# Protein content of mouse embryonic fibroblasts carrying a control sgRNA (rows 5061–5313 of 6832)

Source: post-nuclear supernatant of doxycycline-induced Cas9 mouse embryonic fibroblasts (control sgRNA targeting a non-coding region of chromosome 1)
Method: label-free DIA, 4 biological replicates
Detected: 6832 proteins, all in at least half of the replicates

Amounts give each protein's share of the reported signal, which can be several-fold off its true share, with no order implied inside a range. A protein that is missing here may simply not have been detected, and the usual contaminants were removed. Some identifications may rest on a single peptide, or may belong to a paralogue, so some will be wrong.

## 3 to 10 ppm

| Gene name | Name |
| --- | --- |
| Aasdhppt | L-aminoadipate-semialdehyde dehydrogenase-phosphopantetheinyl transferase |
| Abi3bp | ABI family member 3 binding protein |
| Abr | Active breakpoint cluster region-related protein |
| Abraxas1 | BRCA1-A complex subunit Abraxas 1 |
| Abt1 | Activator of basal transcription 1 |
| Adamts1 | A disintegrin and metalloproteinase with thrombospondin motifs 1 |
| Aebp2 | Zinc finger protein AEBP2 |
| Afap1 | Actin filament-associated protein 1 |
| Alcam | CD166 antigen |
| Antkmt | Adenine nucleotide translocase lysine N-methyltransferase |
| Ap4e1 | AP-4 complex subunit epsilon-1 |
| Ap4m1 | AP-4 complex subunit mu-1 |
| Arap1 | Arf-GAP with Rho-GAP domain, ANK repeat and PH domain-containing protein 1 |
| Arfrp1 | ADP-ribosylation factor-related protein 1 |
| Arhgef17 | Rho guanine nucleotide exchange factor 17 |
| Arid4b | AT-rich interactive domain-containing protein 4B |
| Arl15 | ADP-ribosylation factor-like protein 15 |
| Arsk | Arylsulfatase K |
| Atf7 | Cyclic AMP-dependent transcription factor ATF-7 |
| Atg4b | Cysteine protease ATG4B |
| Babam1 | BRISC and BRCA1-A complex member 1 |
| Bloc1s3 | Biogenesis of lysosome-related organelles complex 1 subunit 3 |
| Bloc1s4 | Biogenesis of lysosome-related organelles complex 1 subunit 4 |
| Bmp2k | BMP-2-inducible protein kinase |
| Btbd2 | BTB domain containing 2 |
| Cacul1 | CDK2-associated and cullin domain-containing protein 1 |
| Cbx6 | Chromobox protein homolog 6 |
| Cd109 | CD109 antigen |
| Cdc26 | Anaphase-promoting complex subunit CDC26 |
| Cdc42ep4 | Cdc42 effector protein 4 |
| Cdc42se2 | CDC42 small effector protein 2 |
| Cdk18 | Cyclin-dependent kinase 18 |
| Cebpb | CCAAT/enhancer-binding protein beta |
| Cemip2 | Cell surface hyaluronidase |
| Cenpf | Centromere protein F |
| Cenpq | Centromere protein Q |
| Chchd5 | Coiled-coil-helix-coiled-coil-helix domain-containing protein 5 |
| Chpf2 | Hexosyltransferase |
| Cic | Protein capicua homolog |
| Cir1 | Corepressor interacting with RBPJ 1 |
| Clk2 | Dual specificity protein kinase CLK2 |
| Clk3 | Dual specificity protein kinase CLK3 |
| Cln6 | Ceroid-lipofuscinosis, neuronal 6 |
| Clstn1 | Calsyntenin-1 |
| Commd3 | COMM domain-containing protein 3 |
| Commd4 | COMM domain-containing protein 4 |
| Comtd1 | Catechol O-methyltransferase domain-containing protein 1 |
| Cox16 | Cytochrome c oxidase assembly protein COX16 homolog, mitochondrial |
| Crim1 | Cysteine-rich motor neuron 1 protein |
| Crtc1 | CREB-regulated transcription coactivator 1 |
| Ctdsp1 | Carboxy-terminal domain RNA polymerase II polypeptide A small phosphatase 1 |
| Ctdsp2 | Carboxy-terminal domain RNA polymerase II polypeptide A small phosphatase 2 |
| Ctu1 | Cytoplasmic tRNA 2-thiolation protein 1 |
| Dcaf5 | DDB1- and CUL4-associated factor 5 |
| Dcp2 | m7GpppN-mRNA hydrolase |
| Ddhd1 | Phospholipase DDHD1 |
| Ddx54 | ATP-dependent RNA helicase DDX54 |
| Diaph2 | Protein diaphanous homolog 2 |
| Dnajb2 | DnaJ homolog subfamily B member 2 |
| Dnajc16 | DnaJ homolog subfamily C member 16 |
| Dtl | Denticleless protein homolog |
| Dvl3 | Segment polarity protein dishevelled homolog DVL-3 |
| Efemp2 | EGF-containing fibulin-like extracellular matrix protein 2 |
| Endog | Endonuclease G, mitochondrial |
| Enkd1 | Enkurin domain-containing protein 1 |
| Enpp1 | Ectonucleotide pyrophosphatase/phosphodiesterase family member 1 |
| Enpp4 | Bis(5'-adenosyl)-triphosphatase enpp4 |
| ENSEMBL:ENSBTAP00000023055 | taurus) 68 kDa protein |
| Epg5 | Ectopic P granules protein 5 homolog |
| Epn2 | Epsin-2 |
| Erbb2 | Receptor tyrosine-protein kinase erbB-2 |
| Ets1 | Protein C-ets-1 |
| Extl3 | Exostosin-like 3 |
| Fam120c | Constitutive coactivator of PPAR-gamma-like protein 2 |
| Fam83d | Protein FAM83D |
| Fbxo42 | F-box only protein 42 |
| Fem1b | Protein fem-1 homolog B |
| Fem1c | Protein fem-1 homolog C |
| Fer | Tyrosine-protein kinase Fer |
| Fgd3 | FYVE, RhoGEF and PH domain-containing protein 3 |
| Galm | Galactose mutarotase |
| Gas1 | Growth arrest-specific protein 1 |
| Gde1 | Glycerophosphodiester phosphodiesterase 1 |
| Gga3 | ADP-ribosylation factor-binding protein GGA3 |
| Ghdc | GH3 domain-containing protein |
| Gmpr | GMP reductase 1 |
| Gpam | Glycerol-3-phosphate acyltransferase 1, mitochondrial |
| Grpel2 | GrpE protein homolog 2, mitochondrial |
| Gstz1 | Maleylacetoacetate isomerase |
| Gtpbp10 | GTP-binding protein 10 |
| Habp4 | Intracellular hyaluronan-binding protein 4 |
| Hycc1 | Hyccin |
| Iah1 | Isoamyl acetate-hydrolyzing esterase 1 homolog |
| Icmt | Protein-S-isoprenylcysteine O-methyltransferase |
| Ifi35 | Interferon-induced 35 kDa protein homolog |
| Igsf8 | Immunoglobulin superfamily member 8 |
| Il1rap | Interleukin-1 receptor accessory protein |
| Irs1 | Insulin receptor substrate 1 |
| Kansl1 | KAT8 regulatory NSL complex subunit 1 |
| Kat14 | Cysteine-rich protein 2-binding protein |
| Kdm1b | Lysine-specific histone demethylase 1B |
| Kif18b | Kinesin-like protein KIF18B |
| Larp1b | La ribonucleoprotein 1B |
| Leng8 | Leukocyte receptor cluster member 8 homolog |
| Lig4 | DNA ligase 4 |
| Lipt1 | Lipoyl amidotransferase LIPT1, mitochondrial |
| Lpcat2 | Lysophosphatidylcholine acyltransferase 2 |
| Lrch4 | Leucine-rich repeat and calponin homology domain-containing protein 4 |
| Lrrc8d | Volume-regulated anion channel subunit LRRC8D |
| Lrrfip2 | Leucine-rich repeat flightless-interacting protein 2 |
| Magi1 | Membrane-associated guanylate kinase, WW and PDZ domain-containing protein 1 |
| Man2c1 | Alpha-mannosidase 2C1 |
| Map4k3 | Mitogen-activated protein kinase kinase kinase kinase 3 |
| Mau2 | MAU2 chromatid cohesion factor homolog |
| Mboat7 | Membrane-bound acylglycerophosphatidylinositol O-acyltransferase MBOAT7 |
| Mbtps1 | Membrane-bound transcription factor site-1 protease |
| Mcam | Cell surface glycoprotein MUC18 |
| Mecp2 | Methyl-CpG-binding protein 2 |
| Med18 | Mediator of RNA polymerase II transcription subunit 18 |
| Med27 | Mediator of RNA polymerase II transcription subunit 27 |
| Mgrn1 | E3 ubiquitin-protein ligase MGRN1 |
| Mgst3 | Glutathione S-transferase 3, mitochondrial |
| Mid1 | E3 ubiquitin-protein ligase Midline-1 |
| Mob3a | MOB kinase activator 3A |
| Mpdz | Multiple PDZ domain protein |
| Mpp7 | MAGUK p55 subfamily member 7 |
| Mras | Ras-related protein M-Ras |
| Mrpl33 | Large ribosomal subunit protein bL33m |
| Mt-Cyb | Cytochrome b |
| N4bp1 | NEDD4-binding protein 1 |
| Naa38 | N-alpha-acetyltransferase 38, NatC auxiliary subunit |
| Nab1 | NGFI-A-binding protein 1 |
| Nav2 | Neuron navigator 2 |
| Ncbp3 | Nuclear cap-binding protein subunit 3 |
| Ncor1 | Nuclear receptor corepressor 1 |
| Nfx1 | Transcriptional repressor NF-X1 |
| Nme3 | Nucleoside diphosphate kinase 3 |
| Nsmce1 | Non-structural maintenance of chromosomes element 1 homolog |
| Nudt4 | Diphosphoinositol polyphosphate phosphohydrolase 2 |
| Oas1a | 2'-5'-oligoadenylate synthase 1A |
| Ormdl3 | ORM1-like protein 3 |
| Oxnad1 | Oxidoreductase NAD-binding domain-containing protein 1 |
| Pak3 | Serine/threonine-protein kinase PAK 3 |
| Pank3 | Pantothenate kinase 3 |
| Papolg | Poly(A) polymerase gamma |
| Paxbp1 | PAX3- and PAX7-binding protein 1 |
| Pdp2 | [Pyruvate dehydrogenase [acetyl-transferring]]-phosphatase 2, mitochondrial |
| Pdpr | Pyruvate dehydrogenase phosphatase regulatory subunit, mitochondrial |
| Pdxp | Chronophin |
| Pdzd11 | PDZ domain-containing protein 11 |
| Pex19 | Peroxisomal biogenesis factor 19 |
| Pfn2 | Profilin-2 |
| Phf8 | Histone lysine demethylase PHF8 |
| Phlda1 | Pleckstrin homology-like domain family A member 1 |
| Phrf1 | PHD and RING finger domain-containing protein 1 |
| Pias2 | E3 SUMO-protein ligase PIAS2 |
| Pigg | GPI ethanolamine phosphate transferase 2 |
| Pigu | GPI-anchor transamidase component PIGU |
| Pik3r1 | Phosphatidylinositol 3-kinase regulatory subunit alpha |
| Pik3r2 | Phosphatidylinositol 3-kinase regulatory subunit beta |
| Pkp2 | Plakophilin-2 |
| Plaur | Urokinase plasminogen activator surface receptor |
| Plekha5 | Pleckstrin homology domain containing, family A member 5 |
| Polr3d | DNA-directed RNA polymerase III subunit RPC4 |
| Ppp1r11 | E3 ubiquitin-protein ligase PPP1R11 |
| Pptc7 | Protein phosphatase PTC7 homolog |
| Prkd3 | Serine/threonine-protein kinase D3 |
| Psmb10 | Proteasome subunit beta type-10 |
| Psmc3ip | Homologous-pairing protein 2 homolog |
| Psmd10 | 26S proteasome non-ATPase regulatory subunit 10 |
| Ptgr2 | Prostaglandin reductase 2 |
| Q9CR55 | UPF0547 protein C16orf87 homolog |
| R3hdm1 | R3H domain containing 1 |
| Rab3d | Ras-related protein Rab-3D |
| Raf1 | RAF proto-oncogene serine/threonine-protein kinase |
| Rbck1 | RanBP-type and C3HC4-type zinc finger-containing protein 1 |
| Rcc1l | RCC1-like G exchanging factor-like protein |
| Recql4 | ATP-dependent DNA helicase Q4 |
| Rfx5 | DNA-binding protein Rfx5 |
| Rhbdd2 | Rhomboid domain-containing protein 2 |
| Rhobtb3 | Rho-related BTB domain-containing protein 3 |
| Rnf220 | E3 ubiquitin-protein ligase Rnf220 |
| Rnf31 | E3 ubiquitin-protein ligase RNF31 |
| Rufy3 | Protein RUFY3 |
| Rxrb | Retinoic acid receptor RXR-beta |
| S100a16 | Protein S100-A16 |
| Samd9l | Sterile alpha motif domain-containing protein 9-like |
| Saraf | Store-operated calcium entry-associated regulatory factor |
| Sbno2 | Protein strawberry notch homolog 2 |
| Scap | Sterol regulatory element-binding protein cleavage-activating protein |
| Sec22a | Vesicle-trafficking protein SEC22a |
| Selenok | Selenoprotein K |
| Selenon | Selenoprotein N |
| Sema3a | Semaphorin-3A |
| Setd6 | N-lysine methyltransferase SETD6 |
| Setdb1 | Histone-lysine N-methyltransferase SETDB1 |
| Sh3bgrl2 | SH3 domain-binding glutamic acid-rich-like protein 2 |
| Shq1 | Protein SHQ1 homolog |
| Sipa1 | Signal-induced proliferation-associated protein 1 |
| Sirt1 | NAD-dependent protein deacetylase sirtuin-1 |
| Ska3 | SKA complex subunit 3 |
| Slc19a1 | Reduced folate transporter |
| Slc20a1 | Sodium-dependent phosphate transporter 1 |
| Slc20a2 | Sodium-dependent phosphate transporter 2 |
| Slc25a40 | Mitochondrial glutathione transporter SLC25A40 |
| Slc35a2 | UDP-galactose translocator |
| Slc35b1 | Solute carrier family 35 member B1 |
| Slu7 | Pre-mRNA-splicing factor SLU7 |
| Smad4 | Mothers against decapentaplegic homolog 4 |
| Smc6 | Structural maintenance of chromosomes protein 6 |
| Snx24 | Sorting nexin-24 |
| Spag5 | Sperm-associated antigen 5 |
| Sts | Steryl-sulfatase |
| Surf2 | Surfeit locus protein 2 |
| Swi5 | DNA repair protein SWI5 homolog |
| Syf2 | Pre-mRNA-splicing factor SYF2 |
| Taf3 | Transcription initiation factor TFIID subunit 3 |
| Taf6 | Transcription initiation factor TFIID subunit 6 |
| Tapbpl | Tapasin-related protein |
| Terf2 | Telomeric repeat-binding factor 2 |
| Tfdp1 | Transcription factor Dp-1 |
| Timm21 | Mitochondrial import inner membrane translocase subunit Tim21 |
| Tmem129 | E3 ubiquitin-protein ligase TM129 |
| Tmem177 | Transmembrane protein 177 |
| Tmem186 | Transmembrane protein 186 |
| Tnk2 | Activated CDC42 kinase 1 |
| Tnrc6a | Trinucleotide repeat-containing gene 6A protein |
| Tnrc6b | Trinucleotide repeat-containing gene 6B protein |
| Topbp1 | DNA topoisomerase 2-binding protein 1 |
| Tp53bp2 | Apoptosis-stimulating of p53 protein 2 |
| Trafd1 | TRAF-type zinc finger domain-containing protein 1 |
| Trappc12 | Trafficking protein particle complex subunit 12 |
| Trex1 | Three-prime repair exonuclease 1 |
| Trub1 | Pseudouridylate synthase TRUB1 |
| Ttc5 | Tetratricopeptide repeat protein 5 |
| Tti1 | TELO2-interacting protein 1 homolog |
| Tyw3 | tRNA wybutosine-synthesizing protein 3 homolog |
| Ubap1 | Ubiquitin-associated protein 1 |
| Ubr7 | Putative E3 ubiquitin-protein ligase UBR7 |
| Ubxn6 | UBX domain-containing protein 6 |
| Upf3a | UPF3 regulator of nonsense transcripts homolog A (Yeast) |
| Usp32 | Ubiquitin carboxyl-terminal hydrolase 32 |
| Vezt | Vezatin |
| Vps72 | Vacuolar protein sorting-associated protein 72 homolog |
| Wdfy3 | WD repeat and FYVE domain-containing protein 3 |
| Wdr91 | WD repeat-containing protein 91 |
| Xiap | E3 ubiquitin-protein ligase XIAP |
| Zbtb7a | Zinc finger and BTB domain-containing protein 7A |
| Zcchc10 | Zinc finger CCHC domain-containing protein 10 |
| Zdhhc3 | Palmitoyltransferase ZDHHC3 |
| Zfand1 | AN1-type zinc finger protein 1 |
| Zmynd19 | Zinc finger MYND domain-containing protein 19 |
| Zscan26 | Zinc finger and SCAN domain-containing protein 26 |